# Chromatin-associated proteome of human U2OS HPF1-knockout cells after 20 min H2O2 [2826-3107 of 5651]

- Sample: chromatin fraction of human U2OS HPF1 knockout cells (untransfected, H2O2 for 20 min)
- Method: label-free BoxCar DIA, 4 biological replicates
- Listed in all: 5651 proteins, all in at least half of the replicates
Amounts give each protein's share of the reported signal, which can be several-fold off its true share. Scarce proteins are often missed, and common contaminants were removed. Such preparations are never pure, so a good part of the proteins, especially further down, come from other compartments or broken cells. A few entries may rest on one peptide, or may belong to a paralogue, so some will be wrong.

gene_name	name	share (ppm)	detected_in	annotated_in
ELOB	Elongin-B	29	4/4	nucleus
MIPEP	Mitochondrial intermediate peptidase	29	4/4	mitochondrion
SERF2	Small EDRK-rich factor 2	29	4/4	
FBXL6	F-box/LRR-repeat protein 6	29	4/4	
HMOX1	Heme oxygenase 1	29	4/4	endoplasmic reticulum
HMOX2	Heme oxygenase 2	29	4/4	microsome membrane and endoplasmic reticulum
IMMT	MICOS complex subunit MIC60	29	4/4	mitochondrion
DDAH1/DDAH2	N(G),N(G)-dimethylarginine dimethylaminohydrolase 1	29	4/4	
DMTN	Dematin	29	4/4	cytoplasm and cytosol
DNPEP	Aspartyl aminopeptidase	29	4/4	cytoplasm
FHL3	Four and a half LIM domains protein 3	29	4/4	nucleus and cytoplasm
MED16	Mediator of RNA polymerase II transcription subunit 16	29	4/4	nucleus
AP1S1	AP-1 complex subunit sigma-1A	29	4/4	Golgi and cytoplasmic vesicle membrane
TMEM43	Transmembrane protein 43	29	4/4	endoplasmic reticulum and nucleus
EOGT	EGF domain-specific O-linked N-acetylglucosamine transferase	29	4/4	endoplasmic reticulum
ACOT8	Acyl-coenzyme A thioesterase 8	29	4/4	peroxisome
GPI	Glucose-6-phosphate isomerase	29	4/4	cytoplasm and secreted
KLC1	Kinesin light chain 1	28	4/4	cell projection and growth cone
LRCH1	Leucine-rich repeat and calponin homology domain-containing protein 1	28	4/4	cytoplasm
MAGEA10	Melanoma-associated antigen 10	28	4/4	nucleus
COL1A1	Collagen alpha-1(I) chain	28	4/4	secreted and extracellular space
GTF2H4	General transcription factor IIH subunit 4	28	4/4	nucleus
MAVS	Mitochondrial antiviral-signaling protein	28	4/4	mitochondrion and peroxisome
PALM	Paralemmin-1	28	4/4	cell membrane and cell projection
NCAPG	Condensin complex subunit 3	28	4/4	nucleus and cytoplasm
VPS18	Vacuolar protein sorting-associated protein 18 homolog	28	4/4	late endosome membrane and lysosome
MOXD1	DBH-like monooxygenase protein 1	28	4/4	endoplasmic reticulum
INO80E	INO80 complex subunit E	28	4/4	nucleus
WDR13	WD repeat-containing protein 13	28	4/4	nucleus
NFIX	Nuclear factor 1 X-type	28	4/4	nucleus
GOLGA2	Golgin subfamily A member 2	28	4/4	Golgi and endoplasmic reticulum
PPAT	Amidophosphoribosyltransferase	28	4/4	
UBN1	Ubinuclein-1	28	4/4	nucleus and nucleoplasm
NECTIN1	Nectin-1	28	4/4	cell membrane and cell junction
MRGBP	MRG/MORF4L-binding protein	28	4/4	nucleus
ERCC3	General transcription and DNA repair factor IIH helicase/translocase subunit XPB	28	4/4	nucleus
NCK1	SH2/SH3 adapter protein NCK1	28	4/4	cytoplasm and endoplasmic reticulum
CBR1	Carbonyl reductase [NADPH] 1	28	4/4	cytoplasm
RPL36A	Large ribosomal subunit protein eL42	28	4/4	cytoplasm
SLC43A3	Equilibrative nucleobase transporter 1	28	4/4	basolateral cell membrane
SPOP	Speckle-type POZ protein	28	4/4	nucleus and cytoplasm
STEEP1	STING ER exit protein	28	4/4	cytoplasm and endoplasmic reticulum
PRCC	Proline-rich protein PRCC	28	4/4	nucleus
RACGAP1	Rac GTPase-activating protein 1	28	4/4	nucleus and cytoplasm
FAHD2A	Oxaloacetate tautomerase FAHD2A, mitochondrial	28	4/4	mitochondrion
SMTN	Smoothelin	28	4/4	cytoplasm and cytoskeleton
MAPK3/MAPK1	Mitogen-activated protein kinase 3	28	4/4	cytoplasm and nucleus
MIS12	Protein MIS12 homolog	28	4/4	chromosome and centromere
PCCA	Propionyl-CoA carboxylase alpha chain, mitochondrial	28	4/4	mitochondrion
ALCAM	CD166 antigen	28	4/4	cell membrane and cell projection
SUMO2	Small ubiquitin-related modifier 2	28	4/4	nucleus and pml body
TIGD2	Tigger transposable element-derived protein 2	28	4/4	nucleus
PCCB	Propionyl-CoA carboxylase beta chain, mitochondrial	28	4/4	mitochondrion
MFGE8	Lactadherin	28	4/4	membrane and secreted
TMEM230	Transmembrane protein 230	28	4/4	membrane and Golgi
CLK2	Dual specificity protein kinase CLK2	28	4/4	nucleus
PTP4A2	Protein tyrosine phosphatase type IVA 2	28	4/4	cell membrane and early endosome
LAMB2	Laminin subunit beta-2	28	4/4	secreted and extracellular space
WARS1	Tryptophan--tRNA ligase, cytoplasmic	28	4/4	cytoplasm
TBL1XR1	F-box-like/WD repeat-containing protein TBL1XR1	27	4/4	nucleus
DNAJB6/DNAJB2	DnaJ homolog subfamily B member 6	27	4/4	cytoplasm and perinuclear region
NDUFB9	NADH dehydrogenase [ubiquinone] 1 beta subcomplex subunit 9	27	4/4	mitochondrion
EEA1	Early endosome antigen 1	27	4/4	cytoplasm and early endosome membrane
SLC35A4	SLC35A4 upstream open reading frame protein	27	4/4	mitochondrion
KCTD10	BTB/POZ domain-containing adapter for CUL3-mediated RhoA degradation protein 3	27	4/4	nucleus
JPT1	Jupiter microtubule associated homolog 1	27	4/4	nucleus and cytoplasm
KIAA1217	Sickle tail protein homolog	27	4/4	cytoplasm and cytoskeleton
TTN	Titin	27	4/4	cytoplasm and nucleus
ANAPC5	Anaphase-promoting complex subunit 5	27	4/4	nucleus and cytoplasm
PTGFRN	Prostaglandin F2 receptor negative regulator	27	4/4	endoplasmic reticulum and Golgi
CARHSP1	Calcium-regulated heat-stable protein 1	27	4/4	cytoplasm and p-body
GSN	Gelsolin	27	4/4	cytoplasm and cytoskeleton
MED4	Mediator of RNA polymerase II transcription subunit 4	27	4/4	nucleus
NNMT	Nicotinamide N-methyltransferase	27	4/4	cytoplasm
CADM4	Cell adhesion molecule 4	27	4/4	membrane
DCTN2	Dynactin subunit 2	27	4/4	cytoplasm and cytoskeleton
CBY2	Protein chibby homolog 2	27	3/4	
EXOC4	Exocyst complex component 4	27	4/4	midbody and midbody ring
ATL2	Atlastin-2	27	4/4	endoplasmic reticulum
PISD	Phosphatidylserine decarboxylase proenzyme, mitochondrial	27	4/4	mitochondrion and cytoplasm
DEDD/CUEDC1	Death effector domain-containing protein	27	4/4	cytoplasm and nucleus
GART	Trifunctional purine biosynthetic protein adenosine-3	27	4/4	
ATF7	Cyclic AMP-dependent transcription factor ATF-7	27	4/4	nucleus and nucleoplasm
BTAF1	TATA-binding protein-associated factor 172	27	4/4	nucleus
BCKDHA	2-oxoisovalerate dehydrogenase subunit alpha, mitochondrial	27	4/4	mitochondrion
DHX35	Probable ATP-dependent RNA helicase DHX35	27	4/4	
MTX2	Metaxin-2	27	4/4	mitochondrion
TUBG1	Tubulin gamma-1 chain	27	4/4	cytoplasm and cytoskeleton
KIAA1671	Uncharacterized protein KIAA1671	27	4/4	
SCD5	Stearoyl-CoA desaturase 5	27	4/4	endoplasmic reticulum
FKBP1A	Peptidyl-prolyl cis-trans isomerase FKBP1A	27	4/4	cytoplasm and cytosol
SS18	Protein SSXT	27	4/4	nucleus
ZNF445	Zinc finger protein 445	27	4/4	nucleus
CIT	Citron Rho-interacting kinase	27	4/4	cytoplasm
DYNC1LI1	Cytoplasmic dynein 1 light intermediate chain 1	27	4/4	cytoplasm and chromosome
PARD6B	Partitioning defective 6 homolog beta	26	4/4	cytoplasm and cell membrane
TBCB	Tubulin-folding cofactor B	26	4/4	cytoplasm and cytoskeleton
FAR1	Fatty acyl-CoA reductase 1	26	4/4	peroxisome
VMA12	Vacuolar ATPase assembly protein VMA12	26	4/4	cytoplasmic vesicle and copi-coated vesicle membrane
ODAD4	Outer dynein arm-docking complex subunit 4	26	4/4	cytoplasm and cytoskeleton
CNBP	CCHC-type zinc finger nucleic acid binding protein	26	4/4	nucleus and cytoplasm
LRRC4B	Leucine-rich repeat-containing protein 4B	26	4/4	membrane and presynaptic cell membrane
DCAF7	DDB1- and CUL4-associated factor 7	26	4/4	cytoplasm and nucleus
UBE2G2	Ubiquitin-conjugating enzyme E2 G2	26	4/4	endoplasmic reticulum and lipid droplet
LGALS8	Galectin-8	26	4/4	cytoplasmic vesicle and cytoplasm
MIER1	Mesoderm induction early response protein 1	26	4/4	nucleus and cytoplasm
MAN2A1	Alpha-mannosidase 2	26	4/4	Golgi
MRM3	rRNA methyltransferase 3, mitochondrial	26	4/4	mitochondrion
SLC39A10	Zinc transporter ZIP10	26	4/4	cell membrane and apical cell membrane
PCGF1	Polycomb group RING finger protein 1	26	4/4	nucleus
FAM120C	Constitutive coactivator of PPAR-gamma-like protein 2	26	4/4	
CCDC50	Coiled-coil domain-containing protein 50	26	4/4	cytoplasm
PTPRF	Receptor-type tyrosine-protein phosphatase F	26	4/4	membrane
SNX12	Sorting nexin-12	26	4/4	membrane
MXRA8	Matrix remodeling-associated protein 8	26	4/4	cell membrane and cell junction
APLP2	Amyloid beta precursor like protein 2	26	3/4	cell membrane and nucleus
GLE1	mRNA export factor GLE1	26	4/4	nucleus and cytoplasm
TAOK1	Serine/threonine-protein kinase TAO1	26	4/4	cytoplasm
AHCY	Adenosylhomocysteinase	26	4/4	cytoplasm and melanosome
MED13	Mediator of RNA polymerase II transcription subunit 13	26	4/4	nucleus
HSD17B7	3-keto-steroid reductase/17-beta-hydroxysteroid dehydrogenase 7	26	3/4	endoplasmic reticulum
AIFM2	Ferroptosis suppressor protein 1	26	4/4	lipid droplet and cell membrane
POLE3	DNA polymerase epsilon subunit 3	26	4/4	nucleus
CCNT1	Cyclin-T1	26	4/4	nucleus
LPCAT1	Lysophosphatidylcholine acyltransferase 1	26	4/4	endoplasmic reticulum and Golgi
ORC3	Origin recognition complex subunit 3	26	4/4	nucleus and chromosome
DNM1	Dynamin-1	26	4/4	cell membrane and membrane
COQ8B	Atypical kinase COQ8B, mitochondrial	26	4/4	mitochondrion and cytoplasm
FDX1	Adrenodoxin, mitochondrial	26	4/4	mitochondrion
RFTN1	Raftlin	26	4/4	cell membrane and cytoplasm
TTC14	Tetratricopeptide repeat protein 14	26	4/4	
HACD2	Very-long-chain (3R)-3-hydroxyacyl-CoA dehydratase 2	26	3/4	endoplasmic reticulum
ZC3H15	Zinc finger CCCH domain-containing protein 15	26	4/4	cytoplasm and nucleus
AASDHPPT	L-aminoadipate-semialdehyde dehydrogenase-phosphopantetheinyl transferase	26	4/4	cytoplasm and cytosol
PTPN2	Tyrosine-protein phosphatase non-receptor type 2	26	4/4	endoplasmic reticulum and nucleus
PRPF18	Pre-mRNA-splicing factor 18	26	4/4	nucleus
ELOA	Elongin-A	26	4/4	nucleus
CCDC9	Coiled-coil domain-containing protein 9	26	4/4	
NUDC	Nuclear migration protein nudC	26	4/4	cytoplasm and cytoskeleton
LARS2	Leucine--tRNA ligase, mitochondrial	26	4/4	mitochondrion
WRAP53	Telomerase Cajal body protein 1	26	4/4	nucleus and cajal body
NFATC1	Nuclear factor of activated T-cells, cytoplasmic 1	25	4/4	cytoplasm and nucleus
KIF20B	Kinesin-like protein KIF20B	25	4/4	nucleus and cytoplasm
PPM1G	Protein phosphatase 1G	25	4/4	cytoplasm and membrane
POP7	Ribonuclease P protein subunit p20	25	4/4	nucleus and nucleolus
NME6	Nucleoside diphosphate kinase 6	25	4/4	
ARL2	ADP-ribosylation factor-like protein 2	25	4/4	mitochondrion and cytoplasm
CHMP1B	Charged multivesicular body protein 1b	25	4/4	cytoplasm and cytosol
SELENOM	Selenoprotein M	25	4/4	cytoplasm and perinuclear region
PSME3	Proteasome activator complex subunit 3	25	4/4	nucleus and cytoplasm
CDC42BPA/CDC42BPB	Serine/threonine-protein kinase MRCK alpha	25	4/4	cytoplasm and cell projection
TXNL4A	Thioredoxin-like protein 4A	25	4/4	nucleus
MPP1	55 kDa erythrocyte membrane protein	25	4/4	cell membrane and cell projection
ANO10	Anoctamin-10	25	3/4	cell membrane
DNASE2	Deoxyribonuclease-2-alpha	25	4/4	lysosome
ITSN2	Intersectin-2	25	4/4	cytoplasm
ABCB7	Iron-sulfur clusters transporter ABCB7, mitochondrial	25	4/4	mitochondrion
OCRL	Inositol polyphosphate 5-phosphatase OCRL	25	4/4	cytoplasmic vesicle and phagosome membrane
MYO1D	Unconventional myosin-Id	25	4/4	cytoplasm and perikaryon
AFF4	AF4/FMR2 family member 4	25	4/4	nucleus and chromosome
AMFR	E3 ubiquitin-protein ligase AMFR	25	4/4	endoplasmic reticulum
ZFP91	E3 ubiquitin-protein ligase ZFP91	25	4/4	nucleus
KIFC1	Kinesin-like protein KIFC1	25	4/4	nucleus and cytoplasm
VARS2	Valine--tRNA ligase, mitochondrial	25	4/4	mitochondrion
COPG1	Coatomer subunit gamma-1	25	4/4	cytoplasm and Golgi
HGS	Hepatocyte growth factor-regulated tyrosine kinase substrate	25	4/4	cytoplasm and early endosome membrane
VTI1B	Vesicle transport through interaction with t-SNAREs homolog 1B	25	4/4	early endosome membrane and late endosome membrane
BIN1	Myc box-dependent-interacting protein 1	25	4/4	nucleus and cytoplasm
TRMT1L	tRNA (guanine(27)-N(2))-dimethyltransferase	25	4/4	nucleus and nucleolus
CEP41	Centrosomal protein of 41 kDa	25	4/4	cytoplasm and cytoskeleton
DYNC1LI2	Cytoplasmic dynein 1 light intermediate chain 2	25	4/4	cytoplasm and cytoskeleton
RPL22L1	Ribosomal protein eL22-like	25	4/4	
BAP1	Ubiquitin carboxyl-terminal hydrolase BAP1	25	4/4	cytoplasm and nucleus
OSBPL9	Oxysterol-binding protein-related protein 9	25	4/4	late endosome membrane and Golgi
FGFR3	Fibroblast growth factor receptor 3	25	4/4	cell membrane and cytoplasmic vesicle
SLC12A6/SLC12A4	Solute carrier family 12 member 6	25	3/4	cell membrane and basolateral cell membrane
TAF3	Transcription initiation factor TFIID subunit 3	25	4/4	nucleus
TMEM160	Transmembrane protein 160	25	4/4	mitochondrion
SLC35B2	Adenosine 3'-phospho 5'-phosphosulfate transporter 1	25	4/4	Golgi
CNOT9	CCR4-NOT transcription complex subunit 9	25	4/4	nucleus and cytoplasm
BRMS1	Breast cancer metastasis-suppressor 1	25	4/4	nucleus and cytoplasm
TENM3	Teneurin-3	25	4/4	cell membrane and cell projection
FIS1	Mitochondrial fission 1 protein	25	4/4	mitochondrion and peroxisome
NCAM1	Neural cell adhesion molecule 1	25	4/4	cell membrane and secreted
MTRF1L	Peptide chain release factor 1-like, mitochondrial	25	4/4	mitochondrion
CAMK2D	Calcium/calmodulin-dependent protein kinase type II subunit delta	25	4/4	cell membrane and sarcolemma
CHMP4B	Charged multivesicular body protein 4b	25	4/4	cytoplasm and cytosol
TRIOBP	TRIO and F-actin-binding protein	25	4/4	nucleus and cytoplasm
PCDHB5	Protocadherin beta-5	25	4/4	cell membrane
ABHD16A	Phosphatidylserine lipase ABHD16A	25	4/4	membrane
ATAD5	ATPase family AAA domain-containing protein 5	25	4/4	nucleus
PBX1/PBX2	Pre-B-cell leukemia transcription factor 1	25	4/4	nucleus
DNTTIP1	Deoxynucleotidyltransferase terminal-interacting protein 1	25	4/4	nucleus
NOM1	Nucleolar MIF4G domain-containing protein 1	25	4/4	nucleus and nucleolus
BNIP1	Vesicle transport protein SEC20	25	4/4	endoplasmic reticulum and mitochondrion
NDUFS5	NADH dehydrogenase [ubiquinone] iron-sulfur protein 5	25	4/4	mitochondrion
P3H3	Prolyl 3-hydroxylase 3	25	4/4	endoplasmic reticulum
CYB5B	Cytochrome b5 type B	25	4/4	mitochondrion
ARFGAP2	ADP-ribosylation factor GTPase-activating protein 2	25	4/4	cytoplasm and Golgi
PLIN2	Perilipin-2	25	4/4	membrane and lipid droplet
TCF7L2	Transcription factor 7-like 2	24	4/4	nucleus and pml body
NDUFA12	NADH dehydrogenase [ubiquinone] 1 alpha subcomplex subunit 12	24	4/4	mitochondrion
RIOX2	Ribosomal oxygenase 2	24	4/4	nucleus and nucleolus
NDUFS8	NADH dehydrogenase [ubiquinone] iron-sulfur protein 8, mitochondrial	24	4/4	mitochondrion
TMEM237	Transmembrane protein 237	24	4/4	membrane and cell projection
CEBPG	CCAAT/enhancer-binding protein gamma	24	4/4	nucleus
RNGTT	mRNA-capping enzyme	24	4/4	nucleus
WDR45B	WD repeat domain phosphoinositide-interacting protein 3	24	4/4	preautophagosomal structure and lysosome
AKAP8L	A-kinase anchor protein 8-like	24	4/4	nucleus and pml body
TMA16	Translation machinery-associated protein 16	24	4/4	nucleus
NSUN2	RNA cytosine C(5)-methyltransferase NSUN2	24	4/4	nucleus and nucleolus
CLK1	Dual specificity protein kinase CLK1	24	4/4	nucleus
FBXL18	F-box/LRR-repeat protein 18	24	4/4	
PPP4C/PPP2CB/PPP2CA	Serine/threonine-protein phosphatase 4 catalytic subunit	24	4/4	cytoplasm and nucleus
CNIH4	Protein cornichon homolog 4	24	3/4	membrane and endoplasmic reticulum
ARHGEF2	Rho guanine nucleotide exchange factor 2	24	4/4	cytoplasm and cytoskeleton
IPO7	Importin-7	24	4/4	cytoplasm and nucleus
RFX2/RFX3	DNA-binding protein RFX2	24	4/4	nucleus and cytoplasm
KAT8	Histone acetyltransferase KAT8	24	4/4	nucleus and chromosome
FHL1	Four and a half LIM domains protein 1	24	4/4	cytoplasm and nucleus
LYRM7	Complex III assembly factor LYRM7	24	4/4	mitochondrion
GDA	Guanine deaminase	24	3/4	
RBX1	E3 ubiquitin-protein ligase RBX1	24	4/4	cytoplasm and nucleus
SLC2A3/SLC2A14	Solute carrier family 2, facilitated glucose transporter member 3	24	4/4	cell membrane and perikaryon
PCBD2	Pterin-4-alpha-carbinolamine dehydratase 2	24	4/4	
DENND2B	DENN domain-containing protein 2B	24	4/4	cytoplasm and cell cortex
GOLGB1	Golgin subfamily B member 1	24	4/4	Golgi
NCBP2AS2	Protein NCBP2AS2	24	4/4	
BTF3L4	Transcription factor BTF3 homolog 4	24	4/4	
MCCC1	Methylcrotonoyl-CoA carboxylase subunit alpha, mitochondrial	24	4/4	mitochondrion
FKBP8	Peptidyl-prolyl cis-trans isomerase FKBP8	24	4/4	mitochondrion
SNX18	Sorting nexin-18	24	4/4	endomembrane system and endosome membrane
AASS	Alpha-aminoadipic semialdehyde synthase, mitochondrial	24	4/4	mitochondrion
RPL37A	Large ribosomal subunit protein eL43	24	4/4	cytoplasm
DDRGK1	DDRGK domain-containing protein 1	24	4/4	endoplasmic reticulum
AFG2B	ATPase family gene 2 protein homolog B	24	4/4	cytoplasm and cytoskeleton
SCARF2	Scavenger receptor class F member 2	24	4/4	membrane
FBLN1	Fibulin-1	24	4/4	secreted and extracellular space
PEAK1	Inactive tyrosine-protein kinase PEAK1	24	4/4	cytoplasm and cytoskeleton
TGFB1	Transforming growth factor beta-1 proprotein	24	4/4	secreted and extracellular space
RNF20	E3 ubiquitin-protein ligase BRE1A	24	4/4	nucleus
NUFIP2	FMR1-interacting protein NUFIP2	24	4/4	nucleus and cytoplasm
EIF1	Eukaryotic translation initiation factor 1	24	4/4	cytoplasm
SAGE1	Sarcoma antigen 1	24	4/4	nucleus
JMJD6	Bifunctional arginine demethylase and lysyl-hydroxylase JMJD6	24	4/4	nucleus and nucleoplasm
RYBP	RING1 and YY1-binding protein	24	4/4	nucleus and cytoplasm
GPATCH1	G patch domain-containing protein 1	24	4/4	
MAT2B	Methionine adenosyltransferase 2 subunit beta	24	4/4	
RXRA/RXRB	Retinoic acid receptor RXR-alpha	24	4/4	nucleus and cytoplasm
PCF11	Pre-mRNA cleavage complex 2 protein Pcf11	24	4/4	nucleus
PDK2	[Pyruvate dehydrogenase (acetyl-transferring)] kinase isozyme 2, mitochondrial	24	4/4	mitochondrion
FMR1	Fragile X messenger ribonucleoprotein 1	24	4/4	cytoplasm and cytoplasmic ribonucleoprotein granule
NPM3	Nucleoplasmin-3	24	4/4	nucleus and nucleolus
MAT2A	S-adenosylmethionine synthase isoform type-2	24	4/4	
TK1	Thymidine kinase, cytosolic	24	4/4	cytoplasm
MAGED2	Melanoma-associated antigen D2	24	4/4	
CNOT7	CCR4-NOT transcription complex subunit 7	24	4/4	nucleus and cytoplasm
AHSA1	Activator of 90 kDa heat shock protein ATPase homolog 1	24	4/4	cytoplasm and cytosol
VPS45	Vacuolar protein sorting-associated protein 45	24	4/4	Golgi and endosome membrane
B4GALT1	Beta-1,4-galactosyltransferase 1	24	4/4	Golgi and cell membrane
TMEM70	Transmembrane protein 70, mitochondrial	24	4/4	mitochondrion
GTPBP10	GTP-binding protein 10	24	4/4	nucleus and nucleolus
MRPL16	Large ribosomal subunit protein uL16m	24	4/4	mitochondrion
SLC5A6	Sodium-dependent multivitamin transporter	24	4/4	cell membrane and apical cell membrane
ZFHX3/ZFHX4	Zinc finger homeobox protein 3	24	4/4	nucleus and cytoplasm
EIF2D	Eukaryotic translation initiation factor 2D	24	4/4	cytoplasm
RPP14	Ribonuclease P protein subunit p14	24	4/4	nucleus and nucleolus
PSMD11	26S proteasome non-ATPase regulatory subunit 11	23	4/4	nucleus and cytoplasm
UPF2	Regulator of nonsense transcripts 2	23	4/4	cytoplasm and perinuclear region
FZD7/FZD2	Frizzled-7	23	4/4	cell membrane and endosome membrane
BORCS5	BLOC-1-related complex subunit 5	23	4/4	lysosome
ZNF644	Zinc finger protein 644	23	4/4	nucleus
THAP11	THAP domain-containing protein 11	23	4/4	nucleus and cytoplasm
ACO1	Cytoplasmic aconitate hydratase	23	4/4	cytoplasm and cytosol
NDUFS4	NADH dehydrogenase [ubiquinone] iron-sulfur protein 4, mitochondrial	23	4/4	mitochondrion
MFN2/MFN1	Mitofusin-2	23	4/4	mitochondrion
CORO2A	Coronin-2A	23	4/4	
PHF23	PHD finger protein 23	23	4/4	nucleus and cytoplasm
PELO	Protein pelota homolog	23	4/4	cytoplasm
CNNM3	Metal transporter CNNM3	23	4/4	cell membrane
CDKN2AIPNL	CDKN2AIP N-terminal-like protein	23	3/4	
SLC27A1	Long-chain fatty acid transport protein 1	23	4/4	cell membrane and endomembrane system